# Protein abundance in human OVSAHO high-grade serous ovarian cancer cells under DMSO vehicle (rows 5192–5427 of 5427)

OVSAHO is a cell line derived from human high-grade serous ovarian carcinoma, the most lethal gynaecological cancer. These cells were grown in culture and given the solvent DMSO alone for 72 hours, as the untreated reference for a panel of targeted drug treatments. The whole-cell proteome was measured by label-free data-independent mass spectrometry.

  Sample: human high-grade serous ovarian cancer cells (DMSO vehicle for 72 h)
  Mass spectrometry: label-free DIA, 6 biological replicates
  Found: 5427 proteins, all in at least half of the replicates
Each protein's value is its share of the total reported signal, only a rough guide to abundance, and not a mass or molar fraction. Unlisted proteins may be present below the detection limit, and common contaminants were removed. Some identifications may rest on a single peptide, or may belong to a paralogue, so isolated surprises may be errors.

| gene | protein id | description | share (ppm) | detected in |
| --- | --- | --- | --- | --- |
| DNAAF10 | Q96MX6 | Dynein axonemal assembly factor 10 | 3.8 | 3/6 |
| ARHGEF40 | Q8TER5 | Rho guanine nucleotide exchange factor 40 | 3.8 | 6/6 |
| WDFY1 | Q8IWB7 | WD repeat and FYVE domain-containing protein 1 | 3.8 | 3/6 |
| ANKRD28 | O15084 | Serine/threonine-protein phosphatase 6 regulatory ankyrin repeat subunit A | 3.8 | 3/6 |
| STK38L | Q9Y2H1 | Serine/threonine-protein kinase 38-like | 3.8 | 3/6 |
| CMC1 | Q7Z7K0 | COX assembly mitochondrial protein homolog | 3.7 | 3/6 |
| CRIPT | Q9P021 | Cysteine-rich PDZ-binding protein | 3.7 | 5/6 |
| HPDL | Q96IR7 | 4-hydroxyphenylpyruvate dioxygenase-like protein | 3.7 | 4/6 |
| COL2A1 | P02458 | Collagen alpha-1(II) chain | 3.7 | 3/6 |
| RCHY1 | Q96PM5 | RING finger and CHY zinc finger domain-containing protein 1 | 3.7 | 5/6 |
| KHDC4 | Q7Z7F0 | KH homology domain-containing protein 4 | 3.7 | 4/6 |
| TMBIM6 | P55061 | Bax inhibitor 1 | 3.7 | 6/6 |
| DDIT3 | P35638 | DNA damage-inducible transcript 3 protein | 3.7 | 3/6 |
| NEXN | Q0ZGT2 | Nexilin | 3.7 | 4/6 |
| RETREG3 | Q86VR2 | Reticulophagy regulator 3 | 3.7 | 3/6 |
| ITPRIP | Q8IWB1 | Inositol 1,4,5-trisphosphate receptor-interacting protein | 3.7 | 3/6 |
| ZNFX1 | Q9P2E3 | NFX1-type zinc finger-containing protein 1 | 3.7 | 3/6 |
| COL6A2 | P12110 | Collagen alpha-2(VI) chain | 3.7 | 3/6 |
| E2F4 | Q16254 | Transcription factor E2F4 | 3.7 | 3/6 |
| MKRN2 | Q9H000 | E3 ubiquitin-protein ligase makorin-2 | 3.6 | 4/6 |
| MED9 | Q9NWA0 | Mediator of RNA polymerase II transcription subunit 9 | 3.6 | 3/6 |
| MYO10 | Q9HD67 | Unconventional myosin-X | 3.6 | 3/6 |
| SARM1 | Q6SZW1 | NAD(+) hydrolase SARM1 | 3.6 | 3/6 |
| MORF4L1 | Q9UBU8 | Mortality factor 4-like protein 1 | 3.6 | 4/6 |
| FDFT1 | P37268 | Squalene synthase | 3.6 | 3/6 |
| GOLGA7 | Q7Z5G4 | Golgin subfamily A member 7 | 3.6 | 3/6 |
| TAX1BP1 | Q86VP1 | Tax1-binding protein 1 | 3.6 | 3/6 |
| TASOR2 | Q5VWN6 | Protein TASOR 2 | 3.6 | 5/6 |
| TBPL1 | P62380 | TATA box-binding protein-like 1 | 3.5 | 3/6 |
| GEMIN2 | O14893 | Gem-associated protein 2 | 3.5 | 4/6 |
| DNAAF5 | Q86Y56 | Dynein axonemal assembly factor 5 | 3.5 | 3/6 |
| CES2 | O00748 | Cocaine esterase | 3.5 | 6/6 |
| CCDC91 | Q7Z6B0 | Coiled-coil domain-containing protein 91 | 3.5 | 4/6 |
| HABP2 | Q14520 | Factor VII-activating protease | 3.5 | 4/6 |
| TTI2 | Q6NXR4 | TELO2-interacting protein 2 | 3.5 | 4/6 |
| VPS33A | Q96AX1 | Vacuolar protein sorting-associated protein 33A | 3.5 | 4/6 |
| RAB3IP | Q96QF0 | Rab-3A-interacting protein | 3.5 | 3/6 |
| FGD4 | Q96M96 | FYVE, RhoGEF and PH domain-containing protein 4 | 3.5 | 3/6 |
| HEATR5B | Q9P2D3 | HEAT repeat-containing protein 5B | 3.4 | 3/6 |
| SLC27A3 | Q5K4L6 | Long-chain fatty acid transport protein 3 | 3.4 | 4/6 |
| AGO1 | Q9UL18 | Protein argonaute-1 | 3.4 | 3/6 |
| HPS3 | Q969F9 | BLOC-2 complex member HPS3 | 3.4 | 3/6 |
| MTMR6 | Q9Y217 | Phosphatidylinositol-3,5-bisphosphate 3-phosphatase MTMR6 | 3.4 | 5/6 |
| JAK1 | P23458 | Tyrosine-protein kinase JAK1 | 3.4 | 3/6 |
| PGPEP1 | Q9NXJ5 | Pyroglutamyl-peptidase 1 | 3.4 | 3/6 |
| INTS10 | Q9NVR2 | Integrator complex subunit 10 | 3.4 | 3/6 |
| CKAP2 | Q8WWK9 | Cytoskeleton-associated protein 2 | 3.4 | 6/6 |
| DGCR8 | Q8WYQ5 | Microprocessor complex subunit DGCR8 | 3.4 | 5/6 |
| MFSD10 | Q14728 | Major facilitator superfamily domain-containing protein 10 | 3.3 | 3/6 |
| ORC5 | O43913 | Origin recognition complex subunit 5 | 3.3 | 4/6 |
| MTG1 | Q9BT17 | Mitochondrial ribosome-associated GTPase 1 | 3.3 | 4/6 |
| TINAGL1 | Q9GZM7 | Tubulointerstitial nephritis antigen-like | 3.3 | 6/6 |
| STON2 | Q8WXE9 | Stonin-2 | 3.3 | 6/6 |
| ARMC8 | Q8IUR7 | Armadillo repeat-containing protein 8 | 3.3 | 3/6 |
| PPP1R12B | O60237 | Protein phosphatase 1 regulatory subunit 12B | 3.3 | 5/6 |
| SLIT3 | O75094 | Slit homolog 3 protein | 3.3 | 4/6 |
| DHRS7B | Q6IAN0 | Dehydrogenase/reductase SDR family member 7B | 3.3 | 6/6 |
| METTL5 | Q9NRN9 | rRNA N(6)-adenosine-methyltransferase METTL5 | 3.3 | 3/6 |
| SAP30 | O75446 | Histone deacetylase complex subunit SAP30 | 3.2 | 3/6 |
| SLC25A33 | Q9BSK2 | Solute carrier family 25 member 33 | 3.2 | 3/6 |
| PTRH1 | Q86Y79 | Peptidyl-tRNA hydrolase | 3.2 | 3/6 |
| MTMR9 | Q96QG7 | Myotubularin-related protein 9 | 3.2 | 3/6 |
| FAM210B | Q96KR6 | Protein FAM210B, mitochondrial | 3.2 | 5/6 |
| PTPRK | Q15262 | Receptor-type tyrosine-protein phosphatase kappa | 3.2 | 3/6 |
| PAM | P19021 | Peptidyl-glycine alpha-amidating monooxygenase | 3.2 | 5/6 |
| NCOA4 | Q13772 | Nuclear receptor coactivator 4 | 3.2 | 3/6 |
| INTS7 | Q9NVH2 | Integrator complex subunit 7 | 3.2 | 3/6 |
| ELP6 | Q0PNE2 | Elongator complex protein 6 | 3.2 | 3/6 |
| AMOTL2 | Q9Y2J4 | Angiomotin-like protein 2 | 3.2 | 4/6 |
| RNF170 | Q96K19 | E3 ubiquitin-protein ligase RNF170 | 3.2 | 3/6 |
| YPEL5 | P62699 | Protein yippee-like 5 | 3.2 | 4/6 |
| IMMP2L | Q96T52 | Mitochondrial inner membrane protease subunit 2 | 3.1 | 3/6 |
| PDP1 | Q9P0J1 | [Pyruvate dehydrogenase [acetyl-transferring]]-phosphatase 1, mitochondrial | 3.1 | 3/6 |
| PPWD1 | Q96BP3 | Peptidylprolyl isomerase domain and WD repeat-containing protein 1 | 3.1 | 3/6 |
| HAUS8 | Q9BT25 | HAUS augmin-like complex subunit 8 | 3.1 | 4/6 |
| SGO2 | Q562F6 | Shugoshin 2 | 3.1 | 3/6 |
| GTF2H4 | Q92759 | General transcription factor IIH subunit 4 | 3.1 | 3/6 |
| PCSK1N | Q9UHG2 | ProSAAS | 3.1 | 3/6 |
| PARS2 | Q7L3T8 | Probable proline--tRNA ligase, mitochondrial | 3.1 | 3/6 |
| MAZ | P56270 | Myc-associated zinc finger protein | 3.1 | 4/6 |
| MIOS | Q9NXC5 | GATOR2 complex protein MIOS | 3.1 | 3/6 |
| ASCC1 | Q8N9N2 | Activating signal cointegrator 1 complex subunit 1 | 3.1 | 3/6 |
| KIAA1191 | Q96A73 | Putative monooxygenase p33MONOX | 3.1 | 4/6 |
| MTERF1 | Q99551 | Transcription termination factor 1, mitochondrial | 3 | 4/6 |
| PRC1 | O43663 | Protein regulator of cytokinesis 1 | 3 | 3/6 |
| SELENOS | Q9BQE4 | Selenoprotein S | 3 | 4/6 |
| ANAPC2 | Q9UJX6 | Anaphase-promoting complex subunit 2 | 3 | 3/6 |
| KLRG2 | A4D1S0 | Killer cell lectin-like receptor subfamily G member 2 | 3 | 3/6 |
| GGACT | Q9BVM4 | Gamma-glutamylaminecyclotransferase | 3 | 3/6 |
| RAB12 | Q6IQ22 | Ras-related protein Rab-12 | 3 | 3/6 |
| ICMT | O60725 | Protein-S-isoprenylcysteine O-methyltransferase | 2.9 | 4/6 |
| RUFY2 | Q8WXA3 | RUN and FYVE domain-containing protein 2 | 2.9 | 3/6 |
| TAF9B | Q9HBM6 | Transcription initiation factor TFIID subunit 9B | 2.9 | 3/6 |
| TMEM106B | Q9NUM4 | Transmembrane protein 106B | 2.9 | 3/6 |
| IFT57 | Q9NWB7 | Intraflagellar transport protein 57 homolog | 2.9 | 5/6 |
| FMOD | Q06828 | Fibromodulin | 2.9 | 4/6 |
| PROS1 | P07225 | Vitamin K-dependent protein S | 2.9 | 3/6 |
| KAZALD1 | Q96I82 | Kazal-type serine protease inhibitor domain-containing protein 1 | 2.9 | 3/6 |
| UPRT | Q96BW1 | Uracil phosphoribosyltransferase homolog | 2.9 | 3/6 |
| STMP1/CEP85L | E0CX11 | Short transmembrane mitochondrial protein 1 | 2.9 | 3/6 |
| TRPC4AP | Q8TEL6 | Short transient receptor potential channel 4-associated protein | 2.9 | 3/6 |
| SDR39U1 | Q9NRG7 | Epimerase family protein SDR39U1 | 2.8 | 3/6 |
| SPARC | P09486 | SPARC | 2.8 | 4/6 |
| ARMT1 | Q9H993 | Damage-control phosphatase ARMT1 | 2.8 | 5/6 |
| TTPAL | Q9BTX7 | Alpha-tocopherol transfer protein-like | 2.8 | 3/6 |
| KMT2D | O14686 | Histone-lysine N-methyltransferase 2D | 2.8 | 3/6 |
| TANC1 | Q9C0D5 | Protein TANC1 | 2.8 | 3/6 |
| SMIM7 | Q9BQ49 | Small integral membrane protein 7 | 2.8 | 3/6 |
| OSBPL3 | Q9H4L5 | Oxysterol-binding protein-related protein 3 | 2.8 | 4/6 |
| HAUS7 | Q99871 | HAUS augmin-like complex subunit 7 | 2.8 | 4/6 |
| PROCR | Q9UNN8 | Endothelial protein C receptor | 2.8 | 4/6 |
| YEATS4 | O95619 | YEATS domain-containing protein 4 | 2.7 | 4/6 |
| ZKSCAN8 | Q15776 | Zinc finger protein with KRAB and SCAN domains 8 | 2.7 | 3/6 |
| TAB2 | Q9NYJ8 | TGF-beta-activated kinase 1 and MAP3K7-binding protein 2 | 2.7 | 3/6 |
| IRAK1 | P51617 | Interleukin-1 receptor-associated kinase 1 | 2.7 | 3/6 |
| MALSU1 | Q96EH3 | Mitochondrial assembly of ribosomal large subunit protein 1 | 2.7 | 3/6 |
| EML1 | O00423 | Echinoderm microtubule-associated protein-like 1 | 2.7 | 3/6 |
| LIN9 | Q5TKA1 | Protein lin-9 homolog | 2.6 | 4/6 |
| ARIH2 | O95376 | E3 ubiquitin-protein ligase ARIH2 | 2.6 | 3/6 |
| GTF2E1 | P29083 | General transcription factor IIE subunit 1 | 2.6 | 4/6 |
| FIBP | O43427 | Acidic fibroblast growth factor intracellular-binding protein | 2.6 | 3/6 |
| SACS | Q9NZJ4 | Sacsin | 2.6 | 3/6 |
| RNF31 | Q96EP0 | E3 ubiquitin-protein ligase RNF31 | 2.6 | 3/6 |
| ZCCHC3 | Q9NUD5 | Zinc finger CCHC domain-containing protein 3 | 2.6 | 3/6 |
| TMT1B | Q6UX53 | Thiol S-methyltransferase TMT1B | 2.6 | 3/6 |
| GXYLT1 | Q4G148 | Glucoside xylosyltransferase 1 | 2.6 | 4/6 |
| ZNF574 | Q6ZN55 | Zinc finger protein 574 | 2.6 | 4/6 |
| SMG1 | Q96Q15 | Serine/threonine-protein kinase SMG1 | 2.6 | 3/6 |
| OTUD7B | Q6GQQ9 | OTU domain-containing protein 7B | 2.6 | 4/6 |
| SH3BP4 | Q9P0V3 | SH3 domain-binding protein 4 | 2.6 | 3/6 |
| DNAJC6 | O75061 | Auxilin | 2.6 | 4/6 |
| VIRMA | Q69YN4 | Protein virilizer homolog | 2.5 | 3/6 |
| ATP11C | Q8NB49 | Phospholipid-transporting ATPase IG | 2.5 | 3/6 |
| CCDC127 | Q96BQ5 | Coiled-coil domain-containing protein 127 | 2.5 | 3/6 |
| HDAC3 | O15379 | Histone deacetylase 3 | 2.5 | 3/6 |
| KLF13 | Q9Y2Y9 | Krueppel-like factor 13 | 2.5 | 3/6 |
| FEZ2 | Q9UHY8 | Fasciculation and elongation protein zeta-2 | 2.5 | 3/6 |
| PLXNB1 | O43157 | Plexin-B1 | 2.5 | 4/6 |
| MELTF | P08582 | Melanotransferrin | 2.4 | 6/6 |
| RAB8B | Q92930 | Ras-related protein Rab-8B | 2.4 | 3/6 |
| VNN1 | O95497 | Pantetheinase | 2.4 | 3/6 |
| NCOA3 | Q9Y6Q9 | Nuclear receptor coactivator 3 | 2.4 | 3/6 |
| LACTB | P83111 | Serine beta-lactamase-like protein LACTB, mitochondrial | 2.4 | 3/6 |
| PARP2 | Q9UGN5 | Poly [ADP-ribose] polymerase 2 | 2.4 | 3/6 |
| GNPAT | O15228 | Dihydroxyacetone phosphate acyltransferase | 2.4 | 3/6 |
| CRTC3 | Q6UUV7 | CREB-regulated transcription coactivator 3 | 2.4 | 3/6 |
| PVR | P15151 | Poliovirus receptor | 2.4 | 4/6 |
| EPHB4 | P54760 | Ephrin type-B receptor 4 | 2.4 | 3/6 |
| PLCE1 | Q9P212 | 1-phosphatidylinositol 4,5-bisphosphate phosphodiesterase epsilon-1 | 2.4 | 4/6 |
| RBCK1 | Q9BYM8 | RanBP-type and C3HC4-type zinc finger-containing protein 1 | 2.3 | 3/6 |
| SBNO1 | A3KN83 | Protein strawberry notch homolog 1 | 2.3 | 3/6 |
| C18orf21 | Q32NC0 | UPF0711 protein C18orf21 | 2.3 | 5/6 |
| MAP7D2 | Q96T17 | MAP7 domain-containing protein 2 | 2.3 | 4/6 |
| NHSL1 | Q5SYE7 | NHS-like protein 1 | 2.3 | 4/6 |
| THADA | Q6YHU6 | tRNA (32-2'-O)-methyltransferase regulator THADA | 2.3 | 3/6 |
| GPR107 | Q5VW38 | Protein GPR107 | 2.3 | 5/6 |
| FNDC3B | Q53EP0 | Fibronectin type III domain-containing protein 3B | 2.3 | 3/6 |
| DNAJC25 | Q9H1X3 | DnaJ homolog subfamily C member 25 | 2.3 | 3/6 |
| ETFRF1 | Q6IPR1 | Electron transfer flavoprotein regulatory factor 1 | 2.3 | 3/6 |
| KCTD15 | Q96SI1 | BTB/POZ domain-containing protein KCTD15 | 2.3 | 4/6 |
| AMY2A/AMY2B | P04746 | Pancreatic alpha-amylase | 2.2 | 3/6 |
| TRIM29 | Q14134 | Tripartite motif-containing protein 29 | 2.2 | 3/6 |
| RAP2A | P10114 | Ras-related protein Rap-2a | 2.2 | 3/6 |
| ZNF579 | Q8NAF0 | Zinc finger protein 579 | 2.2 | 3/6 |
| TMCO4 | Q5TGY1 | Transmembrane and coiled-coil domain-containing protein 4 | 2.2 | 3/6 |
| DHX32 | Q7L7V1 | Putative pre-mRNA-splicing factor ATP-dependent RNA helicase DHX32 | 2.2 | 3/6 |
| GSDME | O60443 | Gasdermin-E | 2.2 | 3/6 |
| TACC2 | O95359 | Transforming acidic coiled-coil-containing protein 2 | 2.2 | 3/6 |
| PGM2L1 | Q6PCE3 | Glucose 1,6-bisphosphate synthase | 2.2 | 3/6 |
| SPART | Q8N0X7 | Spartin | 2.1 | 4/6 |
| CEMIP2 | Q9UHN6 | Cell surface hyaluronidase CEMIP2 | 2.1 | 3/6 |
| CNST | Q6PJW8 | Consortin | 2.1 | 3/6 |
| MRFAP1L2 | B2RBV5 | MORF4 family associated protein 1 like 2 | 2 | 4/6 |
| NSMCE1 | Q8WV22 | Non-structural maintenance of chromosomes element 1 homolog | 2 | 3/6 |
| FKBP7 | Q9Y680 | Peptidyl-prolyl cis-trans isomerase FKBP7 | 2 | 3/6 |
| PUS7L | Q9H0K6 | Pseudouridylate synthase PUS7L | 2 | 5/6 |
| GFM2 | Q969S9 | Ribosome-releasing factor 2, mitochondrial | 2 | 3/6 |
| CDKN1B | P46527 | Cyclin-dependent kinase inhibitor 1B | 2 | 3/6 |
| ARHGEF10L | Q9HCE6 | Rho guanine nucleotide exchange factor 10-like protein | 2 | 3/6 |
| CYTH1 | Q15438 | Cytohesin-1 | 2 | 3/6 |
| SP3 | Q02447 | Transcription factor Sp3 | 1.9 | 4/6 |
| TOX | O94900 | Thymocyte selection-associated high mobility group box protein TOX | 1.9 | 3/6 |
| MTHFS | P49914 | 5-formyltetrahydrofolate cyclo-ligase | 1.9 | 3/6 |
| USP3 | Q9Y6I4 | Ubiquitin carboxyl-terminal hydrolase 3 | 1.9 | 3/6 |
| TTC19 | Q6DKK2 | Tetratricopeptide repeat protein 19, mitochondrial | 1.9 | 3/6 |
| SLC1A3 | P43003 | Excitatory amino acid transporter 1 | 1.8 | 3/6 |
| SERPINA10 | Q9UK55 | Protein Z-dependent protease inhibitor | 1.8 | 3/6 |
| PSMG4 | Q5JS54 | Proteasome assembly chaperone 4 | 1.8 | 3/6 |
| UBR2 | Q8IWV8 | E3 ubiquitin-protein ligase UBR2 | 1.8 | 3/6 |
| CSNK1G3 | Q9Y6M4 | Casein kinase I isoform gamma-3 | 1.7 | 3/6 |
| NECAP2 | Q9NVZ3 | Adaptin ear-binding coat-associated protein 2 | 1.7 | 3/6 |
| FAM241B | Q96D05 | Protein FAM241B | 1.7 | 3/6 |
| GLRX2 | Q9NS18 | Glutaredoxin-2, mitochondrial | 1.7 | 5/6 |
| CPN1 | P15169 | Carboxypeptidase N catalytic chain | 1.7 | 3/6 |
| ATG4C | Q96DT6 | Cysteine protease ATG4C | 1.7 | 3/6 |
| LPCAT3 | Q6P1A2 | Lysophospholipid acyltransferase 5 | 1.6 | 3/6 |
| CCDC126 | Q96EE4 | Coiled-coil domain-containing protein 126 | 1.6 | 3/6 |
| FOXJ3 | Q9UPW0 | Forkhead box protein J3 | 1.6 | 4/6 |
| NLRX1 | Q86UT6 | NLR family member X1 | 1.5 | 3/6 |
| VPS26B | Q4G0F5 | Vacuolar protein sorting-associated protein 26B | 1.5 | 3/6 |
| POLR3B | Q9NW08 | DNA-directed RNA polymerase III subunit RPC2 | 1.5 | 3/6 |
| MROH1 | Q8NDA8 | Maestro heat-like repeat-containing protein family member 1 | 1.4 | 3/6 |
| KBTBD4 | Q9NVX7 | Kelch repeat and BTB domain-containing protein 4 | 1.4 | 3/6 |
| WDR83 | Q9BRX9 | WD repeat domain-containing protein 83 | 1.4 | 3/6 |
| MAD2L2 | Q9UI95 | Mitotic spindle assembly checkpoint protein MAD2B | 1.4 | 3/6 |
| TRAPPC11 | Q7Z392 | Trafficking protein particle complex subunit 11 | 1.4 | 3/6 |
| REEP6 | Q96HR9 | Receptor expression-enhancing protein 6 | 1.4 | 3/6 |
| TYW1 | Q9NV66 | S-adenosyl-L-methionine-dependent tRNA 4-demethylwyosine synthase TYW1 | 1.4 | 3/6 |
| TYSND1 | Q2T9J0 | Peroxisomal leader peptide-processing protease | 1.4 | 3/6 |
| UBE2Q1 | Q7Z7E8 | Ubiquitin-conjugating enzyme E2 Q1 | 1.4 | 3/6 |
| PPIL2 | Q13356 | RING-type E3 ubiquitin-protein ligase PPIL2 | 1.3 | 3/6 |
| LRRC58 | Q96CX6 | Leucine-rich repeat-containing protein 58 | 1.3 | 3/6 |
| CLASRP | Q8N2M8 | CLK4-associating serine/arginine rich protein | 1.3 | 3/6 |
| LRIF1 | Q5T3J3 | Ligand-dependent nuclear receptor-interacting factor 1 | 1.3 | 4/6 |
| CAMK2D | Q13557 | Calcium/calmodulin-dependent protein kinase type II subunit delta | 1.3 | 3/6 |
| GABPB1 | Q06547 | GA-binding protein subunit beta-1 | 1.3 | 3/6 |
| TUT1 | Q9H6E5 | Speckle targeted PIP5K1A-regulated poly(A) polymerase | 1.3 | 3/6 |
| SLC29A2 | Q14542 | Equilibrative nucleoside transporter 2 | 1.3 | 3/6 |
| WDR47 | O94967 | WD repeat-containing protein 47 | 1.2 | 3/6 |
| L3HYPDH | Q96EM0 | Trans-3-hydroxy-L-proline dehydratase | 1.2 | 3/6 |
| PRORP | O15091 | Mitochondrial ribonuclease P catalytic subunit | 1.2 | 3/6 |
| MRC2 | Q9UBG0 | C-type mannose receptor 2 | 1.2 | 3/6 |
| ARNT | P27540 | Aryl hydrocarbon receptor nuclear translocator | 1.2 | 3/6 |
| OPA3 | Q9H6K4 | Optic atrophy 3 protein | 1.2 | 3/6 |
| EPC1 | Q9H2F5 | Enhancer of polycomb homolog 1 | 1.1 | 3/6 |
| OSBPL2 | Q9H1P3 | Oxysterol-binding protein-related protein 2 | 1.1 | 3/6 |
| SNTB1 | Q13884 | Beta-1-syntrophin | 1.1 | 4/6 |
| MTMR14 | Q8NCE2 | Phosphatidylinositol-3,5-bisphosphate 3-phosphatase MTMR14 | 1 | 3/6 |
| MTM1 | Q13496 | Myotubularin | 0.99 | 3/6 |
| PIK3CD | O00329 | Phosphatidylinositol 4,5-bisphosphate 3-kinase catalytic subunit delta isoform | 0.98 | 4/6 |
| LCMT2 | O60294 | tRNA wybutosine-synthesizing protein 4 | 0.97 | 4/6 |
| ABRAXAS1 | Q6UWZ7 | BRCA1-A complex subunit Abraxas 1 | 0.97 | 4/6 |
| IFIT1 | P09914 | Antiviral innate immune response effector IFIT1 | 0.89 | 3/6 |
| VAV3 | Q9UKW4 | Guanine nucleotide exchange factor VAV3 | 0.83 | 3/6 |
| C6orf136 | Q5SQH8 | Uncharacterized protein C6orf136 | 0.68 | 3/6 |
| KIF13A | Q9H1H9 | Kinesin-like protein KIF13A | 0.57 | 3/6 |